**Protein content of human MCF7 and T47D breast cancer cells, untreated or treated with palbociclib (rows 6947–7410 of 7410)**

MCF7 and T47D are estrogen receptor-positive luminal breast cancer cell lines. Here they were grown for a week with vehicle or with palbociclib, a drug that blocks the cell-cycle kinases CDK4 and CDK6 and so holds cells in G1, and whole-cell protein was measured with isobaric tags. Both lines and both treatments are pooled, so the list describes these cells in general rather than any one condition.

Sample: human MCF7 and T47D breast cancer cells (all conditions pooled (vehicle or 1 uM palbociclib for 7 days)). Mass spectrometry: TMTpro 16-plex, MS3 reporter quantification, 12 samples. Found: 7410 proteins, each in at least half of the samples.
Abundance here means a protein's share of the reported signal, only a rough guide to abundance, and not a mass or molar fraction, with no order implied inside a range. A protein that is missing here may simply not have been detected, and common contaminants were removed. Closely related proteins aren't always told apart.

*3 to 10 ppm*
- AJUBA
- ARID5B
- ATXN1L
- BARD1
- BPIFB1
- CAMK2B
- CCDC170
- CCDC71L
- CDK19
- CENPI
- CIAO2A
- CMTR2
- CPEB2
- CPTP
- DNALI1
- DVL2
- ECHDC3
- EME1
- FAM53C
- FBXL20
- FUT1
- GNB1L
- HMGXB4
- IL17RA
- KCTD1
- KDM4C
- KLHDC7A
- LCMT2
- LPIN2
- LTBP3
- MACIR
- MAN2C1
- MANEA
- MAZ
- NDN
- NRIP1
- ORC6
- OSCP1
- PABIR1
- PHACTR1
- PIAS3
- PLEKHG2
- POLR3GL
- POLR3K
- POMT2
- PRAG1
- RETREG3
- RPS6KB2
- RWDD2B
- SETBP1
- SGO2
- SIK2
- SLC12A4
- SLC19A2
- SLC25A32
- SLC2A4RG
- SLC38A7
- SMAD1
- TAPT1
- TECPR1
- TGS1
- THAP12
- TMEM260
- TNIP2
- TRIM34
- TWNK
- VRK3
- ZBTB43
- ZDHHC23
- ZFPM1
- ZNF579

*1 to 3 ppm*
- ABCC11
- ABL2
- ACOT11
- ADAT3
- ADCY9
- ALG10
- ALKBH2
- ALS2
- AMOTL1
- AMZ1
- ANAPC10
- ANKRD13D
- ANKRD39
- AP1S3
- ARHGAP10
- ARHGAP21
- ARHGAP29
- ARMC5
- ASB13
- ATXN7L1
- BCL2
- BCL2L11
- BDH2
- BICRA
- BLM
- BLOC1S4
- BRCA2
- BRPF3
- C5orf24
- CABLES1
- CADM4
- CAPN5
- CASKIN1
- CASTOR1
- CCDC102A
- CCDC126
- CCDC14
- CCDC85B
- CDCA2
- CDCP1
- CDK11A
- CDPF1
- CELF2
- CENPQ
- CENPT
- CEP162
- CHKA
- CLK4
- CLSPN
- CNNM2
- CNOT6L
- COL18A1
- CPEB4
- CPNE2
- CPS1
- CRAMP1
- CREB3L4
- CTAGE1
- CTNNA2
- CUEDC1
- CUTC
- CYTH1
- DCAF4
- DENND2C
- DENND2D
- DENND4B
- DFFB
- DMKN
- DNAJC12
- DOLK
- DPY19L4
- DTX2
- DTX3
- E2F3
- EEIG2
- EGFL7
- EGFR
- EHF
- ELF2
- ELK1
- ELL
- EPC1
- EPC2
- EXT2
- EXTL3
- FAM117B
- FAM221A
- FCHSD1
- FCHSD2
- FERRY3
- FHL3
- FIGNL1
- FIZ1
- FKBP7
- FLCN
- FREM2
- FRMD4A
- GATA6
- GEN1
- GFOD1
- GFOD2
- GFPT2
- GK5
- GLB1L2
- GPATCH11
- GPN1
- GRPEL2
- GRTP1
- H1-6
- H2BC20P
- HABP4
- HECA
- HERC5
- HGSNAT
- HLA-H
- HPDL
- HSPG2
- IFIT2
- IFRD2
- IL13RA1
- IL6ST
- INO80B
- IPPK
- IQGAP2
- IRX5
- ITPKB
- JADE3
- JMJD1C
- JMJD8
- JOSD2
- KANSL1
- KCNK1
- KIAA0232
- KIAA0930
- KIFC3
- KLHDC10
- KLK6
- KXD1
- LAMC2
- LIN9
- LY6D
- MACROD2
- MAGEA10
- MAP3K3
- MAP4K4
- MAP6D1
- MARCHF6
- MARF1
- MAST3
- MATN3
- MBIP
- MBNL2
- MFAP3
- MICB
- MID2
- MINDY2
- MNX1
- MOB3A
- MT1E
- MTA3
- MTCL1
- MUC16
- MYL9
- MYRIP
- NAALADL2
- NBR1
- NCOA7
- NDFIP1
- NDOR1
- NDUFAF8
- NFATC1
- NHEJ1
- NIPA1
- NMNAT3
- NOTCH1
- NSUN6
- NUDT6
- OLFML3
- OPHN1
- ORC1
- ORMDL2
- OSBPL6
- OTUD5
- P2RY2
- PAAT
- PAGR1
- PALB2
- PAQR4
- PARVB
- PBX1
- PBX2
- PCDHGB1
- PCDHGB5
- PCGF2
- PCGF5
- PCNX3
- PIGQ
- PIKFYVE
- PJA1
- PJA2
- PLA2G4F
- PLEKHH3
- PMS2P11
- PODXL2
- PPP1R15B
- PPP2R3C
- PRDM4
- PRMT7
- PRNP
- PRSS22
- PTCD2
- PTK2B
- PTOV1
- PTP4A2
- PTPN13
- PTPN14
- PTPRE
- PTTG1
- PXMP2
- RAB9B
- RAD54B
- RASAL2
- RBKS
- RBM24
- RC3H2
- RHBDF2
- RIC1
- RLIM
- RNF216
- RNF41
- RPGR
- RUBCN
- SAP30L
- SETD5
- SGSM2
- SH2D3A
- SH2D4A
- SH3D19
- SIK3
- SKA1
- SLC7A6
- SMCO3
- SMURF2
- SOX2
- SPA17
- SPEF2
- SREBF2
- STK11
- SUMF1
- SUV39H1
- SZT2
- TBC1D20
- TENM3
- TGFBR1
- TGIF1
- TLE5
- TMEM131L
- TMEM40
- TMEM41B
- TMEM50B
- TMEM9B
- TMTC4
- TNS2
- TOP1MT
- TOP3B
- TP73
- TPK1
- TRAF3IP2
- TSPYL4
- TSR3
- TTC38
- TTLL5
- UBP1
- UCK1
- UGCG
- UMAD1
- UQCC3
- USP35
- UTY
- VAMP2
- VAX2
- VCF1
- WDR25
- WDR45
- WDR53
- WWC1
- WWC2
- XRCC3
- YIPF1
- YY1AP1
- ZBED1
- ZBTB40
- ZCCHC14
- ZNF143
- ZNF202
- ZNF280C
- ZNF408
- ZNF410
- ZNF507
- ZNF574
- ZNF587
- ZNF646
- ZNF770
- ZNF846
- ZNF91

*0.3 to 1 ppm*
- ACTL8
- ACTR6
- ADGRG1
- AGTPBP1
- AKR7A3
- ANKRD12
- AZI2
- BDP1
- BICDL1
- BTBD2
- CARMIL2
- CDC25C
- CHN1
- CRACD
- CRIM1
- DVL1
- EPHA7
- FAAP100
- FRS2
- FZD7
- GPRASP2
- GRPR
- GTPBP3
- HAUS2
- HDAC4
- LARGE1
- LENG1
- LRP11
- MARCHF7
- MFSD5
- MIB2
- MOCS1
- MRC2
- MSN
- MSX2
- N4BP2
- NEURL4
- NLRX1
- NR3C1
- NUDT4
- PDSS1
- PECR
- PEX11G
- PEX26
- PHLDA3
- PIK3R3
- PLCH1
- PLEKHM1
- PPP1R12B
- PPP1R16A
- PRKAB2
- PRTFDC1
- PTP4A1
- R3HCC1
- RAB11FIP3
- RAB38
- RAB3IL1
- RAC2
- RCCD1
- RFTN1
- SCAND1
- SETMAR
- SIX4
- SLC17A5
- SLC1A1
- SLCO3A1
- SMCR8
- SOD3
- SS18L2
- SYN1
- TAF1C
- TARBP1
- TEDC1
- TMEM143
- TNIK
- TNS4
- TRIM41
- TRPC4AP
- TTC33
- TTYH3
- TYMP
- VDR
- ZKSCAN8
- ZMIZ2
- ZNF219
- ZNF292
- ZNF532
- ZXDC